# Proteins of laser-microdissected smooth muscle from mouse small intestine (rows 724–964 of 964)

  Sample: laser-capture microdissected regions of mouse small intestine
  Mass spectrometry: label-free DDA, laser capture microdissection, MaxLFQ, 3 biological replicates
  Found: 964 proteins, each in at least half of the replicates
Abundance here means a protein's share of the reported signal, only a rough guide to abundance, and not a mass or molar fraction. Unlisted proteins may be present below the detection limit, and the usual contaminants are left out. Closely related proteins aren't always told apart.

| gene | protein name | amount (ppm) | detected in |
| --- | --- | --- | --- |
| Arcn1 | Coatomer subunit delta | 140 | 3/3 |
| Myo18a | Unconventional myosin-XVIIIa | 140 | 3/3 |
| Cyp2d26 | Cytochrome P450 2D26 | 140 | 3/3 |
| Aoc1 | Diamine oxidase [copper-containing] | 140 | 3/3 |
| Dync1i2 | Cytoplasmic dynein 1 intermediate chain 2 | 140 | 3/3 |
| Tln2 | Talin-2 | 140 | 3/3 |
| Psma7 | Proteasome subunit alpha type-7 | 140 | 3/3 |
| Glg1 | Golgi apparatus protein 1 | 140 | 3/3 |
| Ncln | BOS complex subunit NCLN | 140 | 3/3 |
| Rps11 | Small ribosomal subunit protein uS17 | 140 | 3/3 |
| Tra2b | Transformer-2 protein homolog beta | 130 | 3/3 |
| Rps2 | Small ribosomal subunit protein uS5 | 130 | 3/3 |
| Itga6 | Integrin alpha-6 | 130 | 3/3 |
| Slc27a4 | Long-chain fatty acid transport protein 4 | 130 | 3/3 |
| Hspa13 | Heat shock 70 kDa protein 13 | 130 | 3/3 |
| Myo1e | Unconventional myosin-Ie | 130 | 3/3 |
| Eif3b | Eukaryotic translation initiation factor 3 subunit B | 130 | 3/3 |
| Copg1 | Coatomer subunit gamma-1 | 130 | 3/3 |
| Qars1 | Glutamine--tRNA ligase | 130 | 3/3 |
| Dpm1 | Dolichol-phosphate mannosyltransferase subunit 1 | 130 | 3/3 |
| Dld | Dihydrolipoyl dehydrogenase, mitochondrial | 130 | 3/3 |
| Nme2 | Nucleoside diphosphate kinase B | 130 | 3/3 |
| Rmdn3 | Regulator of microtubule dynamics protein 3 | 130 | 3/3 |
| Nop58 | Nucleolar protein 58 | 130 | 3/3 |
| Tor1aip2 | Torsin-1A-interacting protein 2 | 130 | 2/3 |
| Slc16a10 | Monocarboxylate transporter 10 | 130 | 2/3 |
| Raly | RNA-binding protein Raly | 130 | 3/3 |
| Zyx | Zyxin | 130 | 3/3 |
| Tram1 | Translocating chain-associated membrane protein 1 | 130 | 3/3 |
| Ddx39a | ATP-dependent RNA helicase DDX39A | 130 | 3/3 |
| Prdx5 | Peroxiredoxin-5, mitochondrial | 130 | 3/3 |
| Dkc1 | H/ACA ribonucleoprotein complex subunit DKC1 | 130 | 3/3 |
| Ugt1a7 | UDP-glucuronosyltransferase 1A7 | 130 | 3/3 |
| Plxnb2 | Plexin-B2 | 130 | 3/3 |
| H3-5 | Histone H3.3C | 130 | 3/3 |
| Plvap | Plasmalemma vesicle-associated protein | 130 | 3/3 |
| Srprb | Signal recognition particle receptor subunit beta | 130 | 3/3 |
| Nomo1 | BOS complex subunit NOMO1 | 130 | 3/3 |
| Defa5 | Alpha-defensin 5 | 130 | 2/3 |
| Sgpl1 | Sphingosine-1-phosphate lyase 1 | 130 | 3/3 |
| Anxa13 | Annexin A13 | 120 | 3/3 |
| Pdlim2 | PDZ and LIM domain protein 2 | 120 | 3/3 |
| Ctnnd1 | Catenin delta-1 | 120 | 3/3 |
| Chp1 | Calcineurin B homologous protein 1 | 120 | 3/3 |
| Tmed5 | Transmembrane emp24 domain-containing protein 5 | 120 | 3/3 |
| Prpf8 | Pre-mRNA-processing-splicing factor 8 | 120 | 3/3 |
| Armc10 | Armadillo repeat-containing protein 10 | 120 | 3/3 |
| Clca4a | Calcium-activated chloride channel regulator 4A | 120 | 3/3 |
| M6pr | Cation-dependent mannose-6-phosphate receptor | 120 | 3/3 |
| Sel1l | Protein sel-1 homolog 1 | 120 | 2/3 |
| Sfpq | Splicing factor, proline- and glutamine-rich | 120 | 3/3 |
| Gdpd1 | Lysophospholipase D GDPD1 | 120 | 3/3 |
| Tpd52 | Tumor protein D52 | 120 | 3/3 |
| Dtx3l | E3 ubiquitin-protein ligase DTX3L | 120 | 3/3 |
| Npepps | Puromycin-sensitive aminopeptidase | 120 | 3/3 |
| Muc13 | Mucin-13 | 120 | 3/3 |
| Rpl35a | Large ribosomal subunit protein eL33 | 120 | 3/3 |
| Stom | Stomatin | 120 | 3/3 |
| Susd2 | Sushi domain-containing protein 2 | 120 | 3/3 |
| Top2a | DNA topoisomerase 2-alpha | 120 | 3/3 |
| H1-5 | Histone H1.5 | 120 | 3/3 |
| Pigk | GPI-anchor transamidase | 120 | 3/3 |
| Myo1b | Unconventional myosin-Ib | 120 | 3/3 |
| Sar1b | Small COPII coat GTPase SAR1B | 120 | 3/3 |
| Sf3b1 | Splicing factor 3B subunit 1 | 120 | 3/3 |
| Elavl1 | ELAV-like protein 1 | 120 | 3/3 |
| Eif3l | Eukaryotic translation initiation factor 3 subunit L | 120 | 3/3 |
| Me2 | NAD-dependent malic enzyme, mitochondrial | 110 | 3/3 |
| Ccdc47 | PAT complex subunit CCDC47 | 110 | 3/3 |
| Lclat1 | Lysocardiolipin acyltransferase 1 | 110 | 3/3 |
| Slc2a2 | Solute carrier family 2, facilitated glucose transporter member 2 | 110 | 3/3 |
| Rab18 | Ras-related protein Rab-18 | 110 | 3/3 |
| Ufsp2 | Ufm1-specific protease 2 | 110 | 3/3 |
| Epb41l3 | Band 4.1-like protein 3 | 110 | 3/3 |
| Calr | Calreticulin | 110 | 3/3 |
| Hhatl | Protein-cysteine N-palmitoyltransferase HHAT-like protein | 110 | 3/3 |
| Capn1 | Calpain-1 catalytic subunit | 110 | 3/3 |
| Rps12 | Small ribosomal subunit protein eS12 | 110 | 3/3 |
| Muc2 | Mucin-2 | 110 | 3/3 |
| Tjp1 | Tight junction protein 1 | 110 | 3/3 |
| Gpat3 | Glycerol-3-phosphate acyltransferase 3 | 110 | 3/3 |
| Defa24 | Alpha-defensin 24 | 110 | 2/3 |
| Mogs | Mannosyl-oligosaccharide glucosidase | 110 | 3/3 |
| Rpl26 | Large ribosomal subunit protein uL24 | 110 | 3/3 |
| Prkaca | cAMP-dependent protein kinase catalytic subunit alpha | 110 | 3/3 |
| Huwe1 | E3 ubiquitin-protein ligase HUWE1 | 100 | 3/3 |
| Snrpa1 | U2 small nuclear ribonucleoprotein A' | 100 | 3/3 |
| Vars1 | Valine--tRNA ligase | 100 | 3/3 |
| Ufl1 | E3 UFM1-protein ligase 1 | 100 | 3/3 |
| Adam10 | Disintegrin and metalloproteinase domain-containing protein 10 | 100 | 3/3 |
| Lrrc1 | Leucine-rich repeat-containing protein 1 | 100 | 3/3 |
| Abcb10 | ATP-binding cassette sub-family B member 10, mitochondrial | 100 | 3/3 |
| Apob | Apolipoprotein B-100 | 100 | 3/3 |
| Ptprc | Receptor-type tyrosine-protein phosphatase C | 100 | 3/3 |
| Faf2 | FAS-associated factor 2 | 100 | 3/3 |
| Ap2a2 | AP-2 complex subunit alpha-2 | 99 | 3/3 |
| Smarca5 | SWI/SNF-related matrix-associated actin-dependent regulator of chromatin subfamily A member 5 | 99 | 3/3 |
| Snu13 | NHP2-like protein 1 | 99 | 3/3 |
| Prkcd | Protein kinase C delta type | 98 | 3/3 |
| Mia3 | Transport and Golgi organization protein 1 homolog | 98 | 2/3 |
| Rpl30 | Large ribosomal subunit protein eL30 | 98 | 3/3 |
| Plcd1 | 1-phosphatidylinositol 4,5-bisphosphate phosphodiesterase delta-1 | 97 | 3/3 |
| Psmd2 | 26S proteasome non-ATPase regulatory subunit 2 | 97 | 3/3 |
| Atp8b1 | Phospholipid-transporting ATPase IC | 97 | 3/3 |
| Enpp7 | Ectonucleotide pyrophosphatase/phosphodiesterase family member 7 | 95 | 2/3 |
| Slc25a10 | Mitochondrial dicarboxylate carrier | 95 | 3/3 |
| Slc25a20 | Mitochondrial carnitine/acylcarnitine carrier protein | 95 | 3/3 |
| Erbin | Erbin | 94 | 3/3 |
| Rpl23 | Large ribosomal subunit protein uL14 | 93 | 3/3 |
| Pkp1 | Plakophilin-1 | 93 | 3/3 |
| Ncstn | Nicastrin | 93 | 3/3 |
| Spcs3 | Signal peptidase complex subunit 3 | 92 | 3/3 |
| Tradd | Tumor necrosis factor receptor type 1-associated DEATH domain protein | 92 | 3/3 |
| Nup155 | Nuclear pore complex protein Nup155 | 91 | 3/3 |
| Cenpv | Centromere protein V | 91 | 3/3 |
| Slc34a2 | Sodium-dependent phosphate transport protein 2B | 89 | 3/3 |
| Csnk2a1 | Casein kinase II subunit alpha | 89 | 3/3 |
| Cad | Multifunctional protein CAD | 88 | 2/3 |
| Lgals9 | Galectin-9 | 88 | 3/3 |
| Nop56 | Nucleolar protein 56 | 87 | 3/3 |
| Itga2 | Integrin alpha-2 | 87 | 3/3 |
| Rock2 | Rho-associated protein kinase 2 | 85 | 2/3 |
| Sec11c | Signal peptidase complex catalytic subunit SEC11C | 85 | 3/3 |
| Son | Protein SON | 83 | 2/3 |
| Defa9 | Alpha-defensin 9 | 82 | 3/3 |
| Eftud2 | 116 kDa U5 small nuclear ribonucleoprotein component | 82 | 3/3 |
| Ubr4 | E3 ubiquitin-protein ligase UBR4 | 81 | 3/3 |
| Kdelr1 | ER lumen protein-retaining receptor 1 | 81 | 3/3 |
| Vps52 | Vacuolar protein sorting-associated protein 52 homolog | 81 | 3/3 |
| Ssrp1 | FACT complex subunit SSRP1 | 81 | 3/3 |
| Srp68 | Signal recognition particle subunit SRP68 | 80 | 3/3 |
| Lcp1 | Plastin-2 | 80 | 3/3 |
| Dgat1 | Diacylglycerol O-acyltransferase 1 | 80 | 2/3 |
| Slc67a1 | Solute carrier family 22 member 18 | 80 | 2/3 |
| Slc3a1 | Amino acid transporter heavy chain SLC3A1 | 79 | 3/3 |
| Rps25 | Small ribosomal subunit protein eS25 | 78 | 3/3 |
| Timm44 | Mitochondrial import inner membrane translocase subunit TIM44 | 78 | 3/3 |
| Pon3 | Serum paraoxonase/lactonase 3 | 78 | 3/3 |
| Supt16h | FACT complex subunit SPT16 | 76 | 3/3 |
| Mccc1 | Methylcrotonoyl-CoA carboxylase subunit alpha, mitochondrial | 76 | 3/3 |
| Vamp3 | Vesicle-associated membrane protein 3 | 75 | 3/3 |
| Stx7 | Syntaxin-7 | 75 | 2/3 |
| Asah2 | Neutral ceramidase | 74 | 3/3 |
| Apoe | Apolipoprotein E | 74 | 3/3 |
| Aldh18a1 | Delta-1-pyrroline-5-carboxylate synthase | 73 | 3/3 |
| Slc44a1 | Choline transporter-like protein 1 | 73 | 3/3 |
| Serpinb1a | Leukocyte elastase inhibitor A | 72 | 3/3 |
| Mcu | Calcium uniporter protein, mitochondrial | 72 | 3/3 |
| Myo1d | Unconventional myosin-Id | 72 | 3/3 |
| Marcks | Myristoylated alanine-rich C-kinase substrate | 71 | 2/3 |
| Pgrmc2 | Membrane-associated progesterone receptor component 2 | 69 | 3/3 |
| Gsdmd | Gasdermin-D | 68 | 3/3 |
| Srpra | Signal recognition particle receptor subunit alpha | 67 | 3/3 |
| Naaladl1 | Aminopeptidase NAALADL1 | 66 | 3/3 |
| Golm1 | Golgi membrane protein 1 | 66 | 3/3 |
| Sec61a1 | Protein transport protein Sec61 subunit alpha isoform 1 | 66 | 3/3 |
| Eif4g1 | Eukaryotic translation initiation factor 4 gamma 1 | 66 | 3/3 |
| Aldh1l1 | Cytosolic 10-formyltetrahydrofolate dehydrogenase | 65 | 3/3 |
| Abce1 | ATP-binding cassette sub-family E member 1 | 64 | 3/3 |
| Ace2 | Angiotensin-converting enzyme 2 | 64 | 3/3 |
| Ermp1 | Endoplasmic reticulum metallopeptidase 1 | 64 | 3/3 |
| Ganab | Neutral alpha-glucosidase AB | 62 | 3/3 |
| Abhd6 | Monoacylglycerol lipase ABHD6 | 61 | 3/3 |
| Gnai3 | Guanine nucleotide-binding protein G(i) subunit alpha-3 | 60 | 3/3 |
| Pdxdc1 | Pyridoxal-dependent decarboxylase domain-containing protein 1 | 59 | 3/3 |
| Lima1 | LIM domain and actin-binding protein 1 | 59 | 3/3 |
| Rps18 | Small ribosomal subunit protein uS13 | 59 | 3/3 |
| Man2a1 | Alpha-mannosidase 2 | 58 | 3/3 |
| Arf4 | ADP-ribosylation factor 4 | 58 | 3/3 |
| Tapbp | Tapasin | 57 | 3/3 |
| Cnot1 | CCR4-NOT transcription complex subunit 1 | 57 | 2/3 |
| Idh1 | Isocitrate dehydrogenase [NADP] cytoplasmic | 57 | 2/3 |
| B4galnt1 | Beta-1,4 N-acetylgalactosaminyltransferase 1 | 56 | 3/3 |
| H3c2 | Histone H3.2 | 55 | 2/3 |
| Mptx1 | Mucosal pentraxin | 55 | 3/3 |
| Mpp1 | 55 kDa erythrocyte membrane protein | 55 | 3/3 |
| Erp44 | Endoplasmic reticulum resident protein 44 | 55 | 3/3 |
| Wasf2 | Actin-binding protein WASF2 | 55 | 2/3 |
| Micu2 | Calcium uptake protein 2, mitochondrial | 54 | 3/3 |
| Mybbp1a | Myb-binding protein 1A | 53 | 3/3 |
| Glod5 | Glyoxalase domain-containing protein 5 | 53 | 3/3 |
| Mmp7 | Matrilysin | 53 | 3/3 |
| Txndc5 | Thioredoxin domain-containing protein 5 | 51 | 2/3 |
| Ubtf | Nucleolar transcription factor 1 | 51 | 2/3 |
| Lamp1 | Lysosome-associated membrane glycoprotein 1 | 51 | 2/3 |
| Cyp4f14 | Leukotriene-B4 omega-hydroxylase 3 | 49 | 3/3 |
| Dera | Deoxyribose-phosphate aldolase | 49 | 2/3 |
| Nup210 | Nuclear pore membrane glycoprotein 210 | 48 | 2/3 |
| Golga2 | Golgin subfamily A member 2 | 48 | 3/3 |
| Sh3glb1 | Endophilin-B1 | 47 | 2/3 |
| Gda | Guanine deaminase | 47 | 3/3 |
| Pcyox1 | Prenylcysteine oxidase 1 | 47 | 3/3 |
| Ces2e | Pyrethroid hydrolase Ces2e | 46 | 2/3 |
| Arg1 | Arginase-1 | 45 | 3/3 |
| Stx5 | Syntaxin-5 | 45 | 2/3 |
| Plcb3 | 1-phosphatidylinositol 4,5-bisphosphate phosphodiesterase beta-3 | 45 | 2/3 |
| Eif4a3 | Eukaryotic initiation factor 4A-III | 44 | 2/3 |
| H2-K1 | H-2 class I histocompatibility antigen, K-B alpha chain | 43 | 2/3 |
| Olfm4 | Olfactomedin-4 | 42 | 2/3 |
| Os9 | Protein OS-9 | 41 | 3/3 |
| Rpl18a | Large ribosomal subunit protein eL20 | 40 | 2/3 |
| Trim31 | E3 ubiquitin-protein ligase TRIM31 | 39 | 2/3 |
| Xpnpep2 | Xaa-Pro aminopeptidase 2 | 39 | 2/3 |
| Dpyd | Dihydropyrimidine dehydrogenase [NADP(+)] | 38 | 3/3 |
| Sult1b1 | Sulfotransferase 1B1 | 36 | 3/3 |
| Rpl5 | Large ribosomal subunit protein uL18 | 36 | 3/3 |
| Arfip1 | Arfaptin-1 | 35 | 2/3 |
| Atp13a1 | Endoplasmic reticulum transmembrane helix translocase | 35 | 2/3 |
| Nucb2 | Nucleobindin-2 | 34 | 2/3 |
| Psme2 | Proteasome activator complex subunit 2 | 34 | 2/3 |
| St3gal4 | CMP-N-acetylneuraminate-beta-galactosamide-alpha-2,3-sialyltransferase 4 | 33 | 2/3 |
| Mal2 | Protein MAL2 | 32 | 3/3 |
| Cbx3 | Chromobox protein homolog 3 | 31 | 3/3 |
| Tkfc | Triokinase/FMN cyclase | 30 | 3/3 |
| Snx9 | Sorting nexin-9 | 28 | 2/3 |
| Mon2 | Protein MON2 homolog | 28 | 2/3 |
| Slc4a4 | Electrogenic sodium bicarbonate cotransporter 1 | 28 | 3/3 |
| Atp1a3 | Sodium/potassium-transporting ATPase subunit alpha-3 | 28 | 2/3 |
| Tap1 | Antigen peptide transporter 1 | 27 | 2/3 |
| Rnf213 | E3 ubiquitin-protein ligase RNF213 | 27 | 3/3 |
| Pepd | Xaa-Pro dipeptidase | 26 | 2/3 |
| Rps5 | Small ribosomal subunit protein uS7 | 24 | 2/3 |
| Myo5b | Unconventional myosin-Vb | 23 | 2/3 |
| Micu1 | Calcium uptake protein 1, mitochondrial | 23 | 2/3 |
| Galnt7 | N-acetylgalactosaminyltransferase 7 | 23 | 2/3 |
| Lap3 | Cytosol aminopeptidase | 23 | 2/3 |
| Slc15a1 | Solute carrier family 15 member 1 | 21 | 2/3 |
| Atp6v0a2 | V-type proton ATPase 116 kDa subunit a 2 | 21 | 3/3 |
| Col18a1 | Collagen alpha-1(XVIII) chain | 20 | 2/3 |
| Txnrd1 | Thioredoxin reductase 1, cytoplasmic | 20 | 2/3 |
| Stat1 | Signal transducer and activator of transcription 1 | 19 | 2/3 |
| Slc6a19 | Sodium-dependent neutral amino acid transporter B(0)AT1 | 16 | 2/3 |
| Bpnt2 | Golgi-resident adenosine 3',5'-bisphosphate 3'-phosphatase | 15 | 2/3 |
| Cat | Catalase | 10 | 2/3 |
| Jchain | Immunoglobulin J chain | 9.9 | 2/3 |
| Defa20 | Alpha-defensin 20 | 7.3 | 2/3 |
| S100a14 | Protein S100-A14 | 6.2 | 3/3 |
| Nccrp1 | F-box only protein 50 | 5.9 | 2/3 |
| Cyp2b10 | Cytochrome P450 2B10 | 5.2 | 2/3 |
| Atp1a4 | Sodium/potassium-transporting ATPase subunit alpha-4 | 5 | 3/3 |
| Tspan8 | Tetraspanin-8 | 3.3 | 3/3 |